8-Hydroxyguanosine

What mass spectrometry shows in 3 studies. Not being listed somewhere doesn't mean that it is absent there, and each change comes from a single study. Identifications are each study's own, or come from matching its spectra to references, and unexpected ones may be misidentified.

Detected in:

mother bulb (Corydalis yanhusuo) | 1 study
son bulb (Corydalis yanhusuo) | 1 study
iPSC-derived microglia (Homo sapiens) | 1 study
brain (Mus musculus) | 1 study

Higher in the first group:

mother bulbs of field-grown Corydalis yanhusuo | maturity period vs expansion period | 2.2x (n=3)
son bulbs of field-grown Corydalis yanhusuo | maturity period vs expansion period | 2.5x (n=3)